# Organic acids and sugars in sheep rumen fluid (HILIC negative-mode LC-MS)

Healthy sheep of several breeds and both sexes, kept on grass–alfalfa hay, had rumen fluid sampled at necropsy and cleared by filtration and centrifugation. Hydrophilic interaction chromatography in negative ion mode captures small, very polar molecules such as sugars, sugar acids and short dicarboxylic acids that reverse-phase methods retain poorly.

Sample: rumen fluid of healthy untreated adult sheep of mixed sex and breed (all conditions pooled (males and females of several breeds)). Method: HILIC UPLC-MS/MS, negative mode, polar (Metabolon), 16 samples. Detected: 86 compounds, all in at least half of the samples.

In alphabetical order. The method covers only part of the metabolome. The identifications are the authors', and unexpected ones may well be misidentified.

| name | detected in |
| --- | --- |
| 2,3-Dihydroxybutyric acid | 16/16 |
| 2,3-Dihydroxyisovaleric acid | 16/16 |
| 2,3-Dimethylsuccinic acid | 16/16 |
| 2-Aminoadipic acid | 16/16 |
| 2-Hydroxy-4-(methylthio)butanoic acid | 9/16 |
| 2-Hydroxyadipic acid | 16/16 |
| 2-Hydroxybutyric acid or 2-Hydroxyisobutyric acid | 16/16 |
| 2-Hydroxyisovaleric acid | 16/16 |
| 2-Keto-3-deoxygluconic acid | 16/16 |
| 3,4-Dihydroxybutyric acid | 16/16 |
| 3-Hydroxy-2-ethylpropionic acid | 13/16 |
| 3-Hydroxy-3-methylglutaric acid | 16/16 |
| 3-Hydroxyadipic acid | 16/16 |
| 3-Hydroxybutyric acid | 16/16 |
| 3-Hydroxyphenylacetic acid | 16/16 |
| 3-Methyladipic acid | 16/16 |
| 3-Methylglutaric acid or 2-Methylglutaric acid | 16/16 |
| 3-Oxoadipic acid | 16/16 |
| 3-Sulfoalanine | 16/16 |
| Adipic acid | 16/16 |
| Allantoin | 16/16 |
| allo-Threonine | 16/16 |
| alpha-Ketoglutaramate (tentative) | 16/16 |
| Arabinose | 16/16 |
| Arabitol or Xylitol | 16/16 |
| Arabonic acid or Xylonic acid | 16/16 |
| Cholesterol sulfate | 16/16 |
| Citraconic acid or Glutaconic acid | 16/16 |
| Diaminopimelic acid | 16/16 |
| Dihydroorotic acid | 16/16 |
| Dimethylmalonic acid | 16/16 |
| Erythronic acid (tentative) | 16/16 |
| Ethylmalonic acid | 16/16 |
| FA 7:1;DC (tentative) | 11/16 |
| Fumaric acid | 16/16 |
| Galactonic acid | 16/16 |
| Gluconic acid | 16/16 |
| Glucose | 16/16 |
| Glucuronic acid | 16/16 |
| Glutaric acid | 16/16 |
| Glyceric acid | 16/16 |
| Glycerophosphoglycerol | 16/16 |
| Gulonic acid (tentative) | 16/16 |
| Homocitrulline | 16/16 |
| Lactic acid | 16/16 |
| Lyxonic acid | 16/16 |
| Maleic acid | 16/16 |
| Malic acid | 16/16 |
| Malonic acid | 16/16 |
| Mannitol or Sorbitol | 16/16 |
| Mannonic acid (tentative) | 16/16 |
| Mannose | 13/16 |
| Methylmalonic acid | 16/16 |
| Methylsuccinic acid | 16/16 |
| myo-Inositol | 16/16 |
| N-Acetyl-2-aminoadipic acid | 16/16 |
| N-Acetylalanine | 16/16 |
| N-Acetylaspartic acid | 16/16 |
| N-Acetylhistidine | 16/16 |
| N-Acetylserine | 16/16 |
| N2-Acetyllysine | 16/16 |
| N6-Acetyllysine | 16/16 |
| Orotic acid | 16/16 |
| Oxalic acid | 16/16 |
| Pentonic acid (tentative) | 16/16 |
| Phenylpyruvic acid | 16/16 |
| Pimelic acid | 16/16 |
| Propionylglycine | 16/16 |
| Pyroglutamylvaline | 16/16 |
| Pyruvic acid | 16/16 |
| Quinic acid | 16/16 |
| Ribitol | 16/16 |
| Ribonic acid | 16/16 |
| Ribose | 16/16 |
| Ribose 1-phosphate | 16/16 |
| S-Sulfocysteine | 16/16 |
| Salicylic acid | 16/16 |
| Sedoheptulose | 16/16 |
| Suberic acid | 16/16 |
| Succinic acid | 16/16 |
| Sucrose | 13/16 |
| Threonic acid | 16/16 |
| Tricarballylic acid | 16/16 |
| Uracil | 16/16 |
| Xanthine | 16/16 |
| Xylose | 16/16 |

Fermentation intermediates including succinic, lactic, pyruvic, fumaric and methylmalonic acids were detected, consistent with propionate-producing microbial pathways. Diaminopimelic acid, a bacterial cell wall component, points to the microbial origin of part of the pool, while pentoses such as xylose and arabinose plausibly come from breakdown of plant hemicellulose.